**Os11g0147800 (Os11g0147800 protein), Oryza sativa**

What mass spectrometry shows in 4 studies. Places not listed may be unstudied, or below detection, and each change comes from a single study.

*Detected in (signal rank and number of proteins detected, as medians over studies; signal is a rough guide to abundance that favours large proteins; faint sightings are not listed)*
* seedling | rank 1800 of 4200 (1 study)
* leaf | rank 2600 of 7800 (3 studies, 1300 to 4500)
* seed | rank 2600 of 6000 (1 study)

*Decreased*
* 150 mM NaCl (12 h) vs untreated — leaves of two-week-old hydroponically grown rice plants — 2.8x (n=3)

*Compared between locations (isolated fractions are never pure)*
* seed vs leaf — Oryza sativa — 2.7x lower (n=3)